Oryza sativa LOC_Os03g13540 (Purple acid phosphatase)

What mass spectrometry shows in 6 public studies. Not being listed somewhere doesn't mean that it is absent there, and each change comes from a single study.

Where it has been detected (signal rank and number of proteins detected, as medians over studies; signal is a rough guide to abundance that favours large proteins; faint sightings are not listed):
• shoot; rank 900 of 4300 (1 study)
• shoot (Oryza sativa with Rhizoctonia solani); rank 990 of 4300 (1 study)
• leaf (Oryza sativa with Magnaporthe oryzae); rank 990 of 2300 (1 study)
• anther; rank 950 of 1700 (1 study)
• leaf; rank 1300 of 2900 (3 studies, 820 to 1900)
• seedling; rank 1700 of 4200 (1 study)

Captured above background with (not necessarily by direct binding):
• pull-downs from native extracts of 2-week-old rice seedlings | pull-down from GPX1-overexpressing line vs wild type | 3.8x (n=3)